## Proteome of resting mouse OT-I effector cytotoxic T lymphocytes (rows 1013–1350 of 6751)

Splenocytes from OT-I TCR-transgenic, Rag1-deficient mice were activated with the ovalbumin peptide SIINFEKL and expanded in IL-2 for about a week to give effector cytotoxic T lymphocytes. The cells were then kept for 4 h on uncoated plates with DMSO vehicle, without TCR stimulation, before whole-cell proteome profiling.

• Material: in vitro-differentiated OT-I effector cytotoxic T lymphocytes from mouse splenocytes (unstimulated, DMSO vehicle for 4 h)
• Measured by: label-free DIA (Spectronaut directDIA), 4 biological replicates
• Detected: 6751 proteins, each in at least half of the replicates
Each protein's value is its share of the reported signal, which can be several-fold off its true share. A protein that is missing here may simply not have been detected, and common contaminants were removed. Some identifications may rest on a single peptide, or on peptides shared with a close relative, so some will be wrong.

Protein SON (Son): 120 ppm; Trifunctional enzyme subunit beta, mitochondrial (Hadhb): 120 ppm; T-cell surface glycoprotein CD3 epsilon chain (Cd3e): 120 ppm; 3-ketoacyl-CoA thiolase A, peroxisomal (Acaa1a): 120 ppm; C-terminal-binding protein 1 (Ctbp1): 120 ppm; AP-1 complex subunit mu-1 (Ap1m1): 120 ppm; NADH-ubiquinone oxidoreductase 75 kDa subunit, mitochondrial (Ndufs1): 120 ppm; Sterol carrier protein 2 (Scp2): 120 ppm; Presequence protease, mitochondrial (Pitrm1): 120 ppm; Succinate--CoA ligase [GDP-forming] subunit beta, mitochondrial (Suclg2): 120 ppm; Cytochrome b5 (Cyb5a): 120 ppm; Replication factor C subunit 5 (Rfc5): 120 ppm.
Phosphoenolpyruvate carboxykinase [GTP], mitochondrial (Pck2): 120 ppm; Stomatin-like protein 2, mitochondrial (Stoml2): 120 ppm; Serine/threonine-protein kinase OSR1 (Oxsr1): 120 ppm; Protein unc-119 homolog B (Unc119b): 120 ppm; Inosine-5'-monophosphate dehydrogenase 1 (Impdh1): 120 ppm; Succinate dehydrogenase [ubiquinone] iron-sulfur subunit, mitochondrial (Sdhb): 120 ppm; Prolyl 4-hydroxylase subunit alpha-1 (P4ha1): 120 ppm; Lymphocyte cytosolic protein 2 (Lcp2): 120 ppm; mRNA turnover protein 4 homolog (Mrto4): 120 ppm; D-beta-hydroxybutyrate dehydrogenase, mitochondrial (Bdh1): 120 ppm; Monocarboxylate transporter 4 (Slc16a3): 120 ppm; Phospholipase A-2-activating protein (Plaa): 120 ppm.
DNA-directed RNA polymerase II subunit RPB1 (Polr2a): 120 ppm; MYG1 exonuclease (Myg1): 110 ppm; Small nuclear ribonucleoprotein F (Snrpf): 110 ppm; Calpastatin (Cast): 110 ppm; Phosphoserine phosphatase (Psph): 110 ppm; Rho-related GTP-binding protein RhoG (Rhog): 110 ppm; Lysosomal alpha-mannosidase (Man2b1): 110 ppm; Interferon regulatory factor 4 (Irf4): 110 ppm; Calponin-2 (Cnn2): 110 ppm; ADP-ribosylation factor 6 (Arf6): 110 ppm; PC4 and SFRS1-interacting protein (Psip1): 110 ppm; NADPH--cytochrome P450 reductase (Por): 110 ppm.
Surfeit locus protein 4 (Surf4): 110 ppm; Lanosterol synthase (Lss): 110 ppm; Sorting nexin-3 (Snx3): 110 ppm; Serine/threonine-protein kinase 24 (Stk24): 110 ppm; Small COPII coat GTPase SAR1B (Sar1b): 110 ppm; Eukaryotic translation initiation factor 1b (Eif1b): 110 ppm; Sideroflexin-1 (Sfxn1): 110 ppm; UBX domain-containing protein 1 (Ubxn1): 110 ppm; RNA-binding protein 8A (Rbm8a): 110 ppm; Tubulin--tyrosine ligase-like protein 12 (Ttll12): 110 ppm; Symplekin (Sympk): 110 ppm; Twinfilin-2 (Twf2): 110 ppm.
Glutamine--fructose-6-phosphate aminotransferase [isomerizing] 1 (Gfpt1): 110 ppm; SUN domain-containing protein 2 (Sun2): 110 ppm; Scaffold attachment factor B2 (Safb2): 110 ppm; General transcription factor II-I (Gtf2i): 110 ppm; CD48 antigen (Cd48): 110 ppm; Fatty acyl-CoA reductase 1 (Far1): 110 ppm; Cyclin-dependent kinase 6 (Cdk6): 110 ppm; Inositol monophosphatase 1 (Impa1): 110 ppm; UMP-CMP kinase (Cmpk1): 110 ppm; Proteasome activator complex subunit 3 (Psme3): 110 ppm; NEDD8-conjugating enzyme Ubc12 (Ube2m): 110 ppm; Glutathione S-transferase omega-1 (Gsto1): 110 ppm.
Mitochondrial inner membrane m-AAA protease component AFG3L2 (Afg3l2): 110 ppm; Nuclear pore complex protein Nup160 (Nup160): 110 ppm; Coronin-1B (Coro1b): 110 ppm; WD repeat-containing protein 43 (Wdr43): 110 ppm; Ubiquitin carboxyl-terminal hydrolase 7 (Usp7): 110 ppm; Succinyl-CoA:3-ketoacid coenzyme A transferase 1, mitochondrial (Oxct1): 110 ppm; DnaJ homolog subfamily C member 2 (Dnajc2): 110 ppm; Growth factor receptor-bound protein 2 (Grb2): 110 ppm; Parafibromin (Cdc73): 110 ppm; Succinate--CoA ligase [ADP/GDP-forming] subunit alpha, mitochondrial (Suclg1): 110 ppm; Thioredoxin reductase 1, cytoplasmic (Txnrd1): 110 ppm; Small subunit processome component 20 homolog (Utp20): 110 ppm.
Importin subunit alpha-4 (Kpna3): 110 ppm; Beta-2-microglobulin (B2m): 110 ppm; Ribosome biogenesis protein BOP1 (Bop1): 110 ppm; Stimulator of interferon genes protein (Sting1): 110 ppm; Serine/threonine-protein kinase N1 (Pkn1): 110 ppm; Eukaryotic translation initiation factor 4E (Eif4e): 110 ppm; Kinesin-like protein KIF15 (Kif15): 110 ppm; Transcriptional repressor p66 alpha (Gatad2a): 110 ppm; Poly(A) polymerase alpha (Papola): 110 ppm; Paraspeckle component 1 (Pspc1): 110 ppm; Nucleolar protein 6 (Nol6): 110 ppm; Ubiquitin carboxyl-terminal hydrolase 39 (Usp39): 110 ppm.
Serine/threonine-protein phosphatase 2A activator (Ptpa): 110 ppm; Vesicle-associated membrane protein-associated protein A (Vapa): 110 ppm; Nuclear pore glycoprotein p62 (Nup62): 110 ppm; Pannexin-1 (Panx1): 110 ppm; Nardilysin (Nrdc): 110 ppm; Dynactin subunit 1 (Dctn1): 100 ppm; Protein-tyrosine kinase 2-beta (Ptk2b): 100 ppm; ADP-sugar pyrophosphatase (Nudt5): 100 ppm; H-2 class I histocompatibility antigen, Q7 alpha chain (H2-Q7): 100 ppm; Splicing factor U2AF 26 kDa subunit (U2af1l4): 100 ppm; SNW domain-containing protein 1 (Snw1): 100 ppm; Serine/threonine-protein kinase Nek9 (Nek9): 100 ppm.
Alpha-centractin (Actr1a): 100 ppm; Coronin-2A (Coro2a): 100 ppm; H/ACA ribonucleoprotein complex subunit 1 (Gar1): 100 ppm; B-cell receptor-associated protein 31 (Bcap31): 100 ppm; Histone-lysine N-methyltransferase EZH2 (Ezh2): 100 ppm; Major vault protein (Mvp): 100 ppm; NADH-cytochrome b5 reductase 3 (Cyb5r3): 100 ppm; Dihydrolipoyllysine-residue succinyltransferase component of 2-oxoglutarate dehydrogenase complex, mitochondrial (Dlst): 100 ppm; Signal peptidase complex catalytic subunit SEC11A (Sec11a): 100 ppm; Cytochrome b5 type B (Cyb5b): 100 ppm; Elongator complex protein 1 (Elp1): 100 ppm; U5 small nuclear ribonucleoprotein 40 kDa protein (Snrnp40): 100 ppm.
Nuclear factor of activated T-cells, cytoplasmic 2 (Nfatc2): 100 ppm; Serine/arginine-rich splicing factor 5 (Srsf5): 100 ppm; UV excision repair protein RAD23 homolog B (Rad23b): 100 ppm; Alpha-soluble NSF attachment protein (Napa): 100 ppm; Pescadillo homolog (Pes1): 100 ppm; Proline-, glutamic acid- and leucine-rich protein 1 (Pelp1): 100 ppm; Putative helicase MOV-10 (Mov10): 100 ppm; Splicing factor U2AF 35 kDa subunit (U2af1): 100 ppm; Protein S100-A13 (S100a13): 100 ppm; Kinesin-like protein KIF11 (Kif11): 100 ppm; Ubiquitin carboxyl-terminal hydrolase 9X (Usp9x): 100 ppm; Replication factor C subunit 2 (Rfc2): 100 ppm.
Metastasis-associated protein MTA3 (Mta3): 100 ppm; Protein transport protein Sec61 subunit beta (Sec61b): 100 ppm; Nucleolar protein 10 (Nol10): 100 ppm; Small ribosomal subunit protein eS27 (Rps27): 100 ppm; Copine-3 (Cpne3): 100 ppm; Pre-mRNA cleavage complex 2 protein Pcf11 (Pcf11): 100 ppm; COP9 signalosome complex subunit 4 (Cops4): 100 ppm; Dual specificity mitogen-activated protein kinase kinase 2 (Map2k2): 100 ppm; HEAT repeat-containing protein 3 (Heatr3): 100 ppm; Bcl-2-associated transcription factor 1 (Bclaf1): 100 ppm; Eukaryotic translation initiation factor 2A (Eif2a): 100 ppm; Ras-related protein Rab-8A (Rab8a): 100 ppm.
Perforin-1 (Prf1): 100 ppm; ADP-ribosylhydrolase ARH1 (Adprh): 100 ppm; Jupiter microtubule associated homolog 1 (Jpt1): 100 ppm; Midasin (Mdn1): 100 ppm; Sterol-4-alpha-carboxylate 3-dehydrogenase, decarboxylating (Nsdhl): 100 ppm; RNA-binding protein FXR1 (Fxr1): 100 ppm; Isopentenyl-diphosphate Delta-isomerase 1 (Idi1): 99 ppm; DEAD (Asp-Glu-Ala-Asp) box polypeptide 23 (Ddx23): 99 ppm; Proto-oncogene vav (Vav1): 99 ppm; Heterogeneous nuclear ribonucleoprotein L-like (Hnrnpll): 99 ppm; Cleavage and polyadenylation specificity factor subunit 6 (Cpsf6): 99 ppm; DnaJ homolog subfamily C member 7 (Dnajc7): 99 ppm.
Casein kinase II subunit alpha (Csnk2a1): 99 ppm; pre-rRNA 2'-O-ribose RNA methyltransferase FTSJ3 (Ftsj3): 99 ppm; Phosphatidylinositol-3-phosphatase SAC1 (Sacm1l): 99 ppm; Signal peptide peptidase (Hm13): 98 ppm; Malectin (Mlec): 98 ppm; Eukaryotic translation initiation factor 1A, X-chromosomal (Eif1ax): 98 ppm; Vacuolar protein sorting-associated protein 4B (Vps4b): 98 ppm; Chloride intracellular channel protein 4 (Clic4): 98 ppm; Cytochrome c1, heme protein, mitochondrial (Cyc1): 98 ppm; Protein FAM107B (Fam107b): 97 ppm; Developmentally-regulated GTP-binding protein 2 (Drg2): 97 ppm; E3 ubiquitin-protein ligase UBR5 (Ubr5): 97 ppm.
Large ribosomal subunit protein eL39 (Rpl39): 97 ppm; Nestin (Nes): 97 ppm; Rho guanine nucleotide exchange factor 6 (Arhgef6): 97 ppm; Pre-mRNA-processing factor 40 homolog A (Prpf40a): 97 ppm; Cytoplasmic FMR1-interacting protein 2 (Cyfip2): 96 ppm; TSC22 domain family protein 4 (Tsc22d4): 96 ppm; Glutaminase kidney isoform, mitochondrial (Gls): 96 ppm; cAMP-dependent protein kinase catalytic subunit beta (Prkacb): 96 ppm; Chromobox protein homolog 5 (Cbx5): 96 ppm; Methylosome protein WDR77 (Wdr77): 96 ppm; RRP12-like protein (Rrp12): 96 ppm; Glutathione peroxidase 1 (Gpx1): 96 ppm.
Semaphorin-4A (Sema4a): 96 ppm; Calcium homeostasis endoplasmic reticulum protein (Cherp): 96 ppm; Exportin-5 (Xpo5): 96 ppm; Short-chain specific acyl-CoA dehydrogenase, mitochondrial (Acads): 96 ppm; Cell division cycle and apoptosis regulator protein 1 (Ccar1): 95 ppm; Beta-catenin-like protein 1 (Ctnnbl1): 95 ppm; RNA-binding protein 25 (Rbm25): 95 ppm; PRA1 family protein 3 (Arl6ip5): 95 ppm; DDB1- and CUL4-associated factor 1 (Dcaf1): 95 ppm; Translin (Tsn): 95 ppm; Ras-related protein Rab-6A (Rab6a): 95 ppm; Diacylglycerol kinase zeta (Dgkz): 94 ppm.
Ribosomal RNA processing protein 1 homolog B (Rrp1b): 94 ppm; S-phase kinase-associated protein 1 (Skp1): 94 ppm; Charged multivesicular body protein 4b (Chmp4b): 94 ppm; Placenta-specific gene 8 protein (Plac8): 94 ppm; WD repeat domain 36 (Q3TA68): 94 ppm; Serine/arginine repetitive matrix protein 1 (Srrm1): 94 ppm; Developmentally-regulated GTP-binding protein 1 (Drg1): 94 ppm; Amidophosphoribosyltransferase (Ppat): 94 ppm; Large proline-rich protein BAG6 (Bag6): 94 ppm; RNA transcription, translation and transport factor protein (RTRAF): 93 ppm; Exosome complex exonuclease RRP44 (Dis3): 93 ppm; 5'-3' exoribonuclease 2 (Xrn2): 93 ppm.
RNA-binding protein with serine-rich domain 1 (Rnps1): 93 ppm; CUGBP Elav-like family member 2 (Celf2): 93 ppm; Clathrin light chain A (Clta): 93 ppm; DNA repair protein RAD50 (Rad50): 93 ppm; Importin-4 (Ipo4): 93 ppm; Glutathione reductase, mitochondrial (Gsr): 93 ppm; Isocitrate dehydrogenase [NADP], mitochondrial (Idh2): 93 ppm; Isoleucine--tRNA ligase, mitochondrial (Iars2): 93 ppm; Forkhead box protein K2 (Foxk2): 93 ppm; DNA polymerase alpha catalytic subunit (Pola1): 93 ppm; Protein ERGIC-53 (Lman1): 93 ppm; Atlastin-3 (Atl3): 93 ppm.
Barrier-to-autointegration factor (Banf1): 93 ppm; Protein mono-ADP-ribosyltransferase PARP9 (Parp9): 92 ppm; Apoptosis-inducing factor 1, mitochondrial (Aifm1): 92 ppm; U4/U6 small nuclear ribonucleoprotein Prp31 (Prpf31): 92 ppm; Peroxisomal multifunctional enzyme type 2 (Hsd17b4): 92 ppm; Eukaryotic translation elongation factor 1 epsilon-1 (Eef1e1): 92 ppm; Protein phosphatase 1G (Ppm1g): 92 ppm; Small ribosomal subunit protein uS14 (Rps29): 92 ppm; Geranylgeranyl transferase type-2 subunit alpha (Rabggta): 92 ppm; Bridging integrator 2 (Bin2): 92 ppm; Exosome complex component 10 (Exosc10): 92 ppm; Replication factor C subunit 3 (Rfc3): 92 ppm.
Glycerol-3-phosphate phosphatase (Pgp): 91 ppm; Prefoldin subunit 2 (Pfdn2): 91 ppm; AH receptor-interacting protein (Aip): 91 ppm; Small ubiquitin-related modifier 3 (Sumo3): 91 ppm; Transmembrane emp24 domain-containing protein 5 (Tmed5): 91 ppm; Nck-associated protein 1-like (Nckap1l): 91 ppm; Succinate--CoA ligase [ADP-forming] subunit beta, mitochondrial (Sucla2): 91 ppm; Nucleolar transcription factor 1 (Ubtf): 91 ppm; Runt-related transcription factor 3 (Runx3): 91 ppm; 5'-3' exonuclease PLD3 (Pld3): 91 ppm; Ras-related protein Rab-10 (Rab10): 90 ppm; Septin-6 (Septin6): 90 ppm.
Cation-dependent mannose-6-phosphate receptor (M6pr): 90 ppm; Receptor-interacting serine/threonine-protein kinase 3 (Ripk3): 89 ppm; Rho GTPase-activating protein 1 (Arhgap1): 89 ppm; Exportin-4 (Xpo4): 89 ppm; BOS complex subunit NOMO1 (Nomo1): 89 ppm; Microtubule-associated protein 1S (Map1s): 89 ppm; Spliceosome associated factor 3, U4/U6 recycling protein (Sart3): 89 ppm; Differentially expressed in FDCP 6 (Def6): 89 ppm; DnaJ homolog subfamily C member 8 (Dnajc8): 89 ppm; Biliverdin reductase A (Blvra): 89 ppm; Nuclear pore complex protein Nup107 (Nup107): 89 ppm; Ribosomal oxygenase 2 (Riox2): 89 ppm.
26S proteasome non-ATPase regulatory subunit 5 (Psmd5): 89 ppm; Leucine-rich repeat-containing protein 40 (Lrrc40): 89 ppm; Rap1 GTPase-GDP dissociation stimulator 1 (Rap1gds1): 89 ppm; T-cell surface glycoprotein CD3 gamma chain (Cd3g): 89 ppm; WD repeat-containing protein 3 (Wdr3): 89 ppm; Nuclear pore complex protein Nup153 (Nup153): 89 ppm; Serine/threonine-protein kinase 10 (Stk10): 89 ppm; Copine-1 (Cpne1): 89 ppm; Pumilio homolog 3 (Pum3): 88 ppm; Protein S100-A10 (S100a10): 88 ppm; Apoptosis-associated speck-like protein containing a CARD (Pycard): 88 ppm; Sorting nexin-1 (Snx1): 88 ppm.
General vesicular transport factor p115 (Uso1): 88 ppm; AMP deaminase 2 (Ampd2): 88 ppm; Platelet-activating factor acetylhydrolase IB subunit alpha1 (Pafah1b3): 88 ppm; Apoptosis regulator BAX (Bax): 88 ppm; Lactoylglutathione lyase (Glo1): 87 ppm; Replication factor C subunit 4 (Rfc4): 87 ppm; Serine/threonine-protein phosphatase 6 regulatory subunit 1 (Ppp6r1): 87 ppm; Core-binding factor subunit beta (Cbfb): 87 ppm; Dual E2 ubiquitin-conjugating enzyme/E3 ubiquitin-protein ligase BIRC6 (Birc6): 87 ppm; Nuclear RNA export factor 1 (Nxf1): 87 ppm; Ubiquilin-1 (Ubqln1): 87 ppm; Alpha-mannosidase 2 (Man2a1): 87 ppm.
Cleavage stimulation factor subunit 2 (Cstf2): 87 ppm; Glycylpeptide N-tetradecanoyltransferase 1 (Nmt1): 87 ppm; D-dopachrome decarboxylase (Ddt): 87 ppm; Cleavage and polyadenylation specificity factor subunit 2 (Cpsf2): 87 ppm; Peptidyl-prolyl cis-trans isomerase FKBP2 (Fkbp2): 87 ppm; Retinol dehydrogenase 11 (Rdh11): 86 ppm; Beta-hexosaminidase subunit beta (Hexb): 86 ppm; Mitochondrial import receptor subunit TOM40 homolog (Tomm40): 86 ppm; Zinc-regulated GTPase metalloprotein activator 1 (Zng1): 86 ppm; Dolichyl-diphosphooligosaccharide--protein glycosyltransferase subunit STT3B (Stt3b): 86 ppm; Programmed cell death protein 6 (Pdcd6): 85 ppm; Targeting protein for Xklp2 (Tpx2): 85 ppm.
Nuclear cap-binding protein subunit 1 (Ncbp1): 85 ppm; Elongation factor G, mitochondrial (Gfm1): 85 ppm; ARF GTPase-activating protein GIT2 (Git2): 85 ppm; Gem-associated protein 5 (Gemin5): 85 ppm; Programmed cell death protein 5 (Pdcd5): 84 ppm; Ferritin light chain 1 (Ftl1): 84 ppm; Replication protein A 32 kDa subunit (Rpa2): 84 ppm; Integrin beta-7 (Itgb7): 84 ppm; Dynein light chain 1, cytoplasmic (Dynll1): 84 ppm; Dihydropteridine reductase (Qdpr): 84 ppm; Guanine nucleotide-binding protein-like 3 (Gnl3): 84 ppm; Acyl-CoA-binding protein (Dbi): 84 ppm.
Epidermal growth factor receptor substrate 15-like 1 (Eps15l1): 84 ppm; Ras-related protein Rab-5C (Rab5c): 83 ppm; RNA-binding protein 12B-B (Rbm12b2): 83 ppm; Parathymosin (Ptms): 83 ppm; ADP-ribosylation factor 5 (Arf5): 83 ppm; 3-hydroxyanthranilate 3,4-dioxygenase (Haao): 83 ppm; Glycogen phosphorylase, muscle form (Pygm): 83 ppm; Ribosome biogenesis protein WDR12 (Wdr12): 83 ppm; GTP:AMP phosphotransferase AK3, mitochondrial (Ak3): 83 ppm; Protein SEC13 homolog (Sec13): 83 ppm; Rho GTPase-activating protein 30 (Arhgap30): 82 ppm; Leukosialin (Spn): 82 ppm.
Torsin-1A-interacting protein 1 (Tor1aip1): 82 ppm; Cytochrome c oxidase subunit 6B1 (Cox6b1): 82 ppm; Ras-related protein Rab-27A (Rab27a): 82 ppm; Calumenin (Calu): 82 ppm; Probable ATP-dependent RNA helicase DDX47 (Ddx47): 82 ppm; BOS complex subunit NCLN (Ncln): 82 ppm; Beta-galactosidase (Glb1): 81 ppm; ATP synthase F(1) complex subunit delta, mitochondrial (Atp5f1d): 81 ppm; Ribonuclease T2-A (Rnaset2a/Rnaset2b): 81 ppm; Protein FAM98B (Fam98b): 81 ppm; N-alpha-acetyltransferase 50 (Naa50): 81 ppm; Perilipin-3 (Plin3): 80 ppm.
Sp110 nuclear body protein (Sp110): 80 ppm; Branched-chain-amino-acid aminotransferase, mitochondrial (Bcat2): 80 ppm; DnaJ homolog subfamily C member 9 (Dnajc9): 80 ppm; Isocitrate dehydrogenase [NAD] subunit gamma 1, mitochondrial (Idh3g): 80 ppm; Probable ATP-dependent RNA helicase DDX27 (Ddx27): 80 ppm; Ataxin-10 (Atxn10): 79 ppm; Protein unc-13 homolog D (Unc13d): 79 ppm; Thimet oligopeptidase (Thop1): 79 ppm; Serine/threonine-protein phosphatase 6 regulatory subunit 3 (Ppp6r3): 79 ppm; GTP-binding protein 1 (Gtpbp1): 79 ppm; Sorting and assembly machinery component 50 homolog (Samm50): 79 ppm; Mitochondrial import receptor subunit TOM70 (Tomm70): 79 ppm.
Vesicle-associated membrane protein-associated protein B (Vapb): 78 ppm; Adenosine kinase (Adk): 78 ppm; Myelin expression factor 2 (Myef2): 78 ppm; Casein kinase II subunit beta (Csnk2b): 78 ppm; Guanine nucleotide-binding protein G(s) subunit alpha isoforms short (Gnas): 78 ppm; Protein ELYS (Ahctf1): 78 ppm; E3 ubiquitin-protein ligase NEDD4 (Nedd4): 78 ppm; Nuclear valosin-containing protein-like (Nvl): 78 ppm; U6 snRNA-associated Sm-like protein LSm4 (Lsm4): 78 ppm; Nesprin-3 (Syne3): 78 ppm; AP-2 complex subunit alpha-2 (Ap2a2): 77 ppm; CapZ-interacting protein (Rcsd1): 77 ppm.
GTPase Era, mitochondrial (Eral1): 77 ppm; Pleiotropic regulator 1 (Plrg1): 77 ppm.